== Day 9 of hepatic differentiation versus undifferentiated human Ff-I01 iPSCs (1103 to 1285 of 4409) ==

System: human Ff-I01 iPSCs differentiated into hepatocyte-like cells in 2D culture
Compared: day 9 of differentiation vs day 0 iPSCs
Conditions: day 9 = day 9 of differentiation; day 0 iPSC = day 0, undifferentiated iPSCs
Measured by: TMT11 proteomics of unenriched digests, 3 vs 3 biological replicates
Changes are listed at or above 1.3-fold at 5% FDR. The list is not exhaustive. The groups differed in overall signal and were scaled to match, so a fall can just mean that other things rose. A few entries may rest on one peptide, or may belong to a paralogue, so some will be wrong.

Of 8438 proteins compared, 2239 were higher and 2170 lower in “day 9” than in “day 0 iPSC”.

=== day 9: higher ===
Galactocerebrosidase (GALC) [P54803]: 3.1x, q=0.0004; Bombesin receptor-activated protein C6orf89 (C6orf89) [Q6UWU4]: 3.1x, q=0.0005; Non-selective voltage-gated ion channel VDAC2 (VDAC2) [P45880]: 3.1x, q=0.0002; CXXC-type zinc finger protein 4 (CXXC4) [J9JIF5]: 3.1x, q=0.006; Protein sel-1 homolog 1 (SEL1L) [Q9UBV2]: 3.1x, q=0.0004; Calcineurin B homologous protein 1 (CHP1) [Q99653]: 3.1x, q=0.0002; Zinc finger matrin-type protein 3 (ZMAT3) [Q9HA38]: 3.1x, q=0.001; Transmembrane channel-like protein 6 (TMC6) [Q7Z403]: 3.1x, q=0.002; Integral membrane protein GPR180 (GPR180) [Q86V85]: 3.1x, q=0.0006; UDP-glucuronosyltransferase 3A2 (UGT3A2) [Q3SY77]: 3.1x, q=0.0007; Cubilin (CUBN) [O60494]: 3.1x, q=0.003; Serum paraoxonase/arylesterase 2 (PON2) [G3V1K3]: 3.1x, q=0.001; Protein SREK1IP1 (SREK1IP1) [Q8N9Q2]: 3.1x, q=0.003; ER degradation-enhancing alpha-mannosidase-like protein 3 (EDEM3) [Q9BZQ6]: 3.1x, q=0.0002; Phosphatidylserine synthase 1 (PTDSS1) [P48651]: 3.1x, q=0.0004; Vesicle-associated membrane protein-associated protein A (VAPA) [Q9P0L0]: 3x, q=0.0003; Probable guanine nucleotide exchange factor MCF2L2 (MCF2L2) [Q86YR7]: 3x, q=0.002; E3 ubiquitin-protein ligase RNF128 (RNF128) [Q8TEB7]: 3x, q=0.001; Erlin-2 (ERLIN2) [O94905]: 3x, q=0.0002; Sphingosine 1-phosphate receptor 3 (S1PR3) [Q99500]: 3x, q=0.002; Collagen alpha-1(V) chain (COL5A1) [P20908]: 3x, q=0.004; Protein disulfide-isomerase TMX3 (TMX3) [Q96JJ7]: 3x, q=0.0002; Junctional adhesion molecule A (F11R) [B7Z5W1]: 3x, q=0.0002; Butyrophilin subfamily 2 member A1 (BTN2A1) [Q7KYR7]: 3x, q=0.0003; Angiomotin (AMOT) [Q4VCS5]: 3x, q=0.002; Inhibitor of growth protein 5 (ING5) [E9PEN0]: 3x, q=0.003.
Di-N-acetylchitobiase (CTBS) [Q01459]: 3x, q=0.002; Probable ATP-dependent RNA helicase DDX49 (DDX49) [Q9Y6V7]: 3x, q=0.0004; P2X purinoceptor (P2RX4) [B7Z4R5]: 3x, q=0.002; Sphingosine-1-phosphate phosphatase 1 (SGPP1) [Q9BX95]: 3x, q=0.0007; Multifunctional procollagen lysine hydroxylase and glycosyltransferase LH3 (PLOD3) [O60568]: 3x, q=0.0002; Dolichyl-diphosphooligosaccharide--protein glycosyltransferase subunit MAGT1 (MAGT1) [Q9H0U3]: 3x, q=0.0005; B-cell receptor-associated protein 29 (BCAP29) [B7Z2L0]: 3x, q=0.0002; Protein Aster-A (GRAMD1A) [Q96CP6]: 3x, q=0.0003; ERBB receptor feedback inhibitor 1 (ERRFI1) [Q9UJM3]: 3x, q=0.002; CDGSH iron-sulfur domain-containing protein 2 (CISD2) [Q8N5K1]: 3x, q=0.0002; Vitamin K epoxide reductase complex subunit 1-like protein 1 (VKORC1L1) [Q8N0U8]: 3x, q=0.0002; Cellular retinoic acid-binding protein 2 (CRABP2) [P29373]: 3x, q=0.0003; Adenosine 3'-phospho 5'-phosphosulfate transporter 1 (SLC35B2) [Q8TB61]: 3x, q=0.0003; DDRGK domain-containing protein 1 (DDRGK1) [Q96HY6]: 3x, q=0.001; Protein FAM184A (FAM184A) [Q8NB25]: 3x, q=0.0007; Semaphorin-6C (SEMA6C) [Q9H3T2]: 3x, q=0.006; Guanine nucleotide-exchange factor SEC12 (PREB) [Q9HCU5]: 3x, q=0.0004; BCL-6 corepressor-like protein 1 (BCORL1) [Q5H9F3]: 3x, q=0.0005; Major facilitator superfamily domain-containing protein 9 (MFSD9) [Q8NBP5]: 3x, q=0.009; Glutathione hydrolase 1 proenzyme (GGT1) [P19440]: 2.9x, q=0.0009; Zinc fingers and homeoboxes protein 3 (ZHX3) [H0Y6F5]: 2.9x, q=0.008; Long-chain fatty acid transport protein 3 (SLC27A3) [Q5K4L6]: 2.9x, q=0.003; Protein MANBAL (MANBAL) [Q9NQG1]: 2.9x, q=0.05; ELMO domain-containing protein 2 (ELMOD2) [D6RBS5]: 2.9x, q=0.0004; Annexin A3 (ANXA3) [P12429]: 2.9x, q=0.007; A disintegrin and metalloproteinase with thrombospondin motifs 9 (ADAMTS9) [Q9P2N4]: 2.9x, q=0.003.
CDP-diacylglycerol--inositol 3-phosphatidyltransferase (CDIPT) [B3KY94]: 2.9x, q=0.0005; Dolichyl-diphosphooligosaccharide--protein glycosyltransferase subunit 1 (RPN1) [P04843]: 2.9x, q=0.0002; Proton-coupled folate transporter (SLC46A1) [C9JSZ2]: 2.9x, q=0.002; Unconventional myosin-Ib (MYO1B) [E9PDF6]: 2.9x, q=0.0003; Hepatocyte nuclear factor 3-beta (FOXA2) [Q9Y261]: 2.9x, q=0.007; E3 ubiquitin-protein ligase TRIM13 (TRIM13) [O60858]: 2.9x, q=0.001; Mannose-P-dolichol utilization defect 1 protein (MPDU1) [J3QS48]: 2.9x, q=0.0006; 1-acylglycerol-3-phosphate O-acyltransferase ABHD5 (ABHD5) [Q8WTS1]: 2.9x, q=0.002; Rho GTPase-activating protein 29 (ARHGAP29) [Q52LW3]: 2.9x, q=0.001; Ras-related protein Rap-2a (RAP2A) [P10114]: 2.9x, q=0.002; Gamma-adducin (ADD3) [Q9UEY8]: 2.9x, q=0.0002; Lysosomal cobalamin transport escort protein LMBD1 (LMBRD1) [Q9NUN5]: 2.9x, q=0.0004; Nuclear receptor-interacting protein 1 (NRIP1) [P48552]: 2.9x, q=0.002; Copper-transporting ATPase 2 (ATP7B) [E7ET55]: 2.9x, q=0.0004; Kelch domain-containing protein 8B (KLHDC8B) [Q8IXV7]: 2.9x, q=0.002; ADP-ribosylation factor-like protein 6-interacting protein 6 (ARL6IP6) [Q8N6S5]: 2.9x, q=0.0008; RE1-silencing transcription factor (REST) [Q13127]: 2.9x, q=0.002; Protein disulfide-isomerase A5 (PDIA5) [Q14554]: 2.9x, q=0.0004; Patatin-like phospholipase domain-containing protein 2 (PNPLA2) [Q96AD5]: 2.9x, q=0.006; Malectin (MLEC) [Q14165]: 2.9x, q=0.0002; Transient receptor potential cation channel subfamily V member 4 (TRPV4) [Q9HBA0]: 2.9x, q=0.002; DENN domain-containing protein 2B (DENND2B) [P78524]: 2.9x, q=0.0004; Polypeptide N-acetylgalactosaminyltransferase 11 (GALNT11) [Q8NCW6]: 2.9x, q=0.002; DnaJ homolog subfamily C member 16 (DNAJC16) [Q9Y2G8]: 2.9x, q=0.0003; E3 ubiquitin-protein ligase MARCHF6 (MARCHF6) [O60337]: 2.9x, q=0.001; Integrin alpha-V (ITGAV) [P06756]: 2.9x, q=0.0002.
Zinc finger protein 800 (ZNF800) [Q2TB10]: 2.9x, q=0.009; Glycogen debranching enzyme (AGL) [P35573]: 2.9x, q=0.0003; Eomesodermin homolog (EOMES) [O95936]: 2.9x, q=0.005; Endoplasmic reticulum metallopeptidase 1 (ERMP1) [Q7Z2K6]: 2.9x, q=0.0004; Rab11 family-interacting protein 3 (RAB11FIP3) [O75154]: 2.9x, q=0.0003; Nucleotide exchange factor SIL1 (SIL1) [Q9H173]: 2.9x, q=0.0004; Dolichyldiphosphatase 1 (DOLPP1) [Q86YN1]: 2.9x, q=0.004; Glutamate dehydrogenase 2, mitochondrial (GLUD2) [P49448]: 2.8x, q=0.006; Lysophospholipid acyltransferase 5 (LPCAT3) [Q6P1A2]: 2.8x, q=0.0004; SID1 transmembrane family member 2 (SIDT2) [C9JBG5]: 2.8x, q=0.0004; Protein THEM6 (THEM6) [Q8WUY1]: 2.8x, q=0.001; EF-hand domain-containing protein D1 (EFHD1) [Q9BUP0]: 2.8x, q=0.002; FAS-associated factor 2 (FAF2) [Q96CS3]: 2.8x, q=0.0003; Epidermal growth factor-like protein 7 (EGFL7) [Q9UHF1]: 2.8x, q=0.004.

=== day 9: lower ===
Delta-1-pyrroline-5-carboxylate dehydrogenase, mitochondrial (ALDH4A1) [P30038]: 2.6x, q=0.002; NAD-dependent protein deacylase sirtuin-5, mitochondrial (SIRT5) [Q9NXA8]: 2.6x, q=0.0004; Calcyclin-binding protein (CACYBP) [Q9HB71]: 2.6x, q=0.0008; Glutathione S-transferase C-terminal domain-containing protein (GSTCD) [Q8NEC7]: 2.6x, q=0.001; Serine hydrolase RBBP9 (RBBP9) [O75884]: 2.6x, q=0.0008; Importin-11 (IPO11) [Q9UI26]: 2.6x, q=0.0005; STE20/SPS1-related proline-alanine-rich protein kinase (STK39) [Q9UEW8]: 2.6x, q=0.002; Heme-binding protein 1 (HEBP1) [Q9NRV9]: 2.6x, q=0.0004; Tyrosine--tRNA ligase, cytoplasmic (YARS1) [P54577]: 2.6x, q=0.001; C-terminal-binding protein 2 (CTBP2) [Q5SQP8]: 2.6x, q=0.0006; Eukaryotic translation initiation factor 3 subunit K (EIF3K) [K7ERF1]: 2.6x, q=0.0006.
Allograft inflammatory factor 1-like (AIF1L) [Q9BQI0]: 2.6x, q=0.0003; NACHT, LRR and PYD domains-containing protein 2 (NLRP2) [Q9NX02]: 2.6x, q=0.002; Argininosuccinate synthase (ASS1) [P00966]: 2.6x, q=0.0004; 60S ribosomal protein L18a (RPL18A) [M0R117]: 2.6x, q=0.0004; Intraflagellar transport protein 27 homolog (IFT27) [Q9BW83]: 2.6x, q=0.0005; RPA-interacting protein (RPAIN) [Q86UA6]: 2.6x, q=0.003; tRNA (guanine(10)-N2)-methyltransferase homolog (TRMT11) [F2Z2Q4]: 2.6x, q=0.0005; Insulin-degrading enzyme (IDE) [P14735]: 2.6x, q=0.001; Cyclin-dependent kinase 4 (CDK4) [P11802]: 2.5x, q=0.001; (E3-independent) E2 ubiquitin-conjugating enzyme (UBE2O) [Q9C0C9]: 2.5x, q=0.0005; Inositol monophosphatase 2 (IMPA2) [O14732]: 2.5x, q=0.0007.
Reticulocalbin-3 (RCN3) [Q96D15]: 2.5x, q=0.0005; E3 ubiquitin-protein ligase CBL (CBL) [P22681]: 2.5x, q=0.001; Cytosol aminopeptidase (LAP3) [P28838]: 2.5x, q=0.0004; 6-phosphogluconate dehydrogenase, decarboxylating (PGD) [P52209]: 2.5x, q=0.001; DNA polymerase (POLD1) [M0R2B7]: 2.5x, q=0.0003; Huntingtin-interacting protein 1 (HIP1) [O00291]: 2.5x, q=0.0006; Purine nucleoside phosphorylase (PNP) [P00491]: 2.5x, q=0.0009; JmjC domain-containing protein 8 (JMJD8) [H3BMF2]: 2.5x, q=0.002; Dehydrogenase/reductase SDR family member 11 (DHRS11) [Q6UWP2]: 2.5x, q=0.0008; E3 ubiquitin-protein ligase Praja-2 (PJA2) [O43164]: 2.5x, q=0.005; Glycine--tRNA ligase (GARS1) [P41250]: 2.5x, q=0.0005.
tRNA wybutosine-synthesizing protein 3 homolog (TYW3) [Q6IPR3]: 2.5x, q=0.001; Neural cell adhesion molecule 1 (NCAM1) [P13591]: 2.5x, q=0.001; 2-hydroxyacyl-CoA lyase 1 (HACL1) [Q9UJ83]: 2.5x, q=0.002; Gamma-aminobutyric acid receptor subunit beta-3 (GABRB3) [G3V5B4]: 2.5x, q=0.009; Cullin-associated NEDD8-dissociated protein 2 (CAND2) [O75155]: 2.5x, q=0.001; Leucine-rich repeat neuronal protein 1 (LRRN1) [Q6UXK5]: 2.5x, q=0.005; Noelin-2 (OLFM2) [K7ELC6]: 2.5x, q=0.02; Brefeldin A-inhibited guanine nucleotide-exchange protein 3 (ARFGEF3) [Q5TH69]: 2.5x, q=0.001; Ribonuclease H2 subunit A (RNASEH2A) [O75792]: 2.5x, q=0.0005; Protein ARK2N (ARK2N) [Q96B23]: 2.5x, q=0.009; HAUS augmin-like complex subunit 2 (HAUS2) [Q9NVX0]: 2.5x, q=0.006.
Protein LTV1 homolog (LTV1) [Q96GA3]: 2.5x, q=0.002; Sortilin-related receptor (SORL1) [Q92673]: 2.5x, q=0.0005; ATP-binding cassette sub-family E member 1 (ABCE1) [P61221]: 2.5x, q=0.0007; Phosphoribosyl pyrophosphate synthase-associated protein 2 (PRPSAP2) [O60256]: 2.5x, q=0.001; Anaphase-promoting complex subunit 7 (ANAPC7) [Q9UJX3]: 2.5x, q=0.0007; Ubiquitin domain-containing protein UBFD1 (UBFD1) [H3BRL3]: 2.5x, q=0.002; Synaptic vesicle glycoprotein 2A (SV2A) [Q7L0J3]: 2.5x, q=0.0008; E3 ubiquitin-protein ligase TRIM37 (TRIM37) [O94972]: 2.5x, q=0.006; Inosine-5'-monophosphate dehydrogenase 2 (IMPDH2) [P12268]: 2.5x, q=0.0006; Phosphatidylinositol transfer protein alpha isoform (PITPNA) [Q00169]: 2.5x, q=0.001; Adenosylhomocysteinase (AHCY) [P23526]: 2.5x, q=0.001.
Diphthine--ammonia ligase (DPH6) [Q7L8W6]: 2.5x, q=0.003; Aspartate aminotransferase, cytoplasmic (GOT1) [P17174]: 2.5x, q=0.001; MIF4G domain-containing protein (MIF4GD) [J3KSB8]: 2.5x, q=0.006; Importin-7 (IPO7) [O95373]: 2.5x, q=0.002; Proteasome assembly chaperone 2 (PSMG2) [Q969U7]: 2.5x, q=0.001; Dynein light chain Tctex-type 1 (DYNLT1) [P63172]: 2.5x, q=0.0007; COBW domain-containing protein 1 (CBWD2) [C9JGY1]: 2.5x, q=0.001; Prostacyclin synthase (PTGIS) [Q16647]: 2.5x, q=0.01; Kinetochore protein NDC80 homolog (NDC80) [O14777]: 2.5x, q=0.0008; TOM1-like protein 1 (TOM1L1) [J3KQU4]: 2.5x, q=0.0007; Tectonin beta-propeller repeat-containing protein 1 (TECPR1) [Q7Z6L1]: 2.5x, q=0.03.
Coiled-coil domain-containing protein 25 (CCDC25) [Q86WR0]: 2.5x, q=0.002; 2-oxoglutarate dehydrogenase-like, mitochondrial (OGDHL) [Q9ULD0]: 2.5x, q=0.008; Putative heat shock protein HSP 90-beta 2 (HSP90AB2P) [Q58FF8]: 2.5x, q=0.0005; Sorcin (SRI) [C9J0K6]: 2.5x, q=0.001; Zinc finger C4H2 domain-containing protein (ZC4H2) [Q9NQZ6]: 2.4x, q=0.002; Zinc finger protein ZIC 2 (ZIC2) [O95409]: 2.4x, q=0.005; NADPH-dependent diflavin oxidoreductase 1 (NDOR1) [Q9UHB4]: 2.4x, q=0.003; Sodium-coupled neutral amino acid transporter 2 (SLC38A2) [F8VUY8]: 2.4x, q=0.006; Protein ZNRD2 (ZNRD2) [O60232]: 2.4x, q=0.002; Selenocysteine lyase (SCLY) [Q96I15]: 2.4x, q=0.0005; Transferrin receptor protein 1 (TFRC) [P02786]: 2.4x, q=0.0008.
Arginase-2, mitochondrial (ARG2) [P78540]: 2.4x, q=0.003; 14-3-3 protein theta (YWHAQ) [P27348]: 2.4x, q=0.001; Histidine protein methyltransferase 1 homolog (METTL18) [O95568]: 2.4x, q=0.007; Nucleus accumbens-associated protein 1 (NACC1) [Q96RE7]: 2.4x, q=0.001; Membrane-associated guanylate kinase, WW and PDZ domain-containing protein 1 (MAGI1) [Q96QZ7]: 2.4x, q=0.0006; RNA-binding protein Nova-1 (NOVA1) [P51513]: 2.4x, q=0.001; Ubiquitin-like protein ATG12 (ATG12) [C1IDX9]: 2.4x, q=0.01; E3 ubiquitin-protein ligase ARIH1 (ARIH1) [Q9Y4X5]: 2.4x, q=0.002; IQ calmodulin-binding motif-containing protein 1 (IQCB1) [Q15051]: 2.4x, q=0.002; Adenosine deaminase-like protein (ADAL) [H3BUD6]: 2.4x, q=0.02; PDZ and LIM domain protein 4 (PDLIM4) [P50479]: 2.4x, q=0.003.
Cyclin-dependent kinases regulatory subunit (CKS1B) [Q5T179]: 2.4x, q=0.001; Calmodulin-lysine N-methyltransferase (CAMKMT) [Q7Z624]: 2.4x, q=0.003; Alpha-synuclein (SNCA) [E7EPV7]: 2.4x, q=0.002.